# RAD23A – UV excision repair protein RAD23 in Gallus gallus [A0A1D5P2K1]

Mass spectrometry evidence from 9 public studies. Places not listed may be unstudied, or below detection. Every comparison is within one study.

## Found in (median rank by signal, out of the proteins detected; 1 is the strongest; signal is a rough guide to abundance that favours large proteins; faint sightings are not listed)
* embryonic fibroblasts: no. 300 of 2300 (1 study)
* brain: no. 700 of 6300 (1 study)
* bursa of Fabricius (Gallus gallus with Reticuloendotheliosis virus): no. 880 of 5600 (1 study)
* liver: no. 770 of 3300 (2 studies, 720 to 810)
* DT40 cells: no. 910 of 4100 (1 study)
* midbrain: no. 1100 of 5800 (1 study)
* skeletal muscle: no. 570 of 1000 (1 study)
* chondrogenic micromass culture: no. 2000 of 5900 (1 study)

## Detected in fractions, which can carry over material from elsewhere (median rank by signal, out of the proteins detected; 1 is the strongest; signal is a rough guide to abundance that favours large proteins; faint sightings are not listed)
* DT40 cells, chromatin: no. 1100 of 5700 (1 study)

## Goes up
* day 15 vs day 1 of chondrogenic culture, in chondrogenic micromass cultures from chicken embryonic limb bud chondroprogenitor cells: 2× (n=3)
* day 6 vs day 1 of chondrogenic culture, in chondrogenic micromass cultures from chicken embryonic limb bud chondroprogenitor cells: 1.5× (n=3)

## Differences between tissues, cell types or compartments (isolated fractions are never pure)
* migrasomes (collagen) vs cell body, in Gallus gallus embryo cells: 1.5× lower (n=3)
* migrasomes (trypsin) vs cell body, in Gallus gallus embryo cells: 1.5× lower (n=2)